Small molecules in a herb salt seasoning

A commercial herb salt, table salt blended with dried herbs, was extracted with ethanol and profiled by reversed-phase liquid chromatography with tandem mass spectrometry in positive ion mode. Compounds were named by matching fragmentation spectra against reference libraries, so the list covers only molecules that ionise well and have library spectra.

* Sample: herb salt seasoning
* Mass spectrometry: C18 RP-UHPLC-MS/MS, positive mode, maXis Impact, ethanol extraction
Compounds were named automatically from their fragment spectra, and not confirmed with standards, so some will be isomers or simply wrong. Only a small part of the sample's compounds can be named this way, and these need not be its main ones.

1-beta-D-Glucopyranosyl-tryptophan; 12-Hydroxyjasmonic acid; 5-Demethylnobiletin; Carnosol; Kynurenic acid; Loliolide; Marmesin; Nevadensin; Oxypeucedanin; Phenylalanine; Tryptophan.

Carnosol is a diterpene typical of rosemary and sage, and nevadensin is a methoxylated flavone known from basil. Marmesin and oxypeucedanin are furanocoumarins characteristic of the carrot family (Apiaceae), which includes parsley, lovage and celery.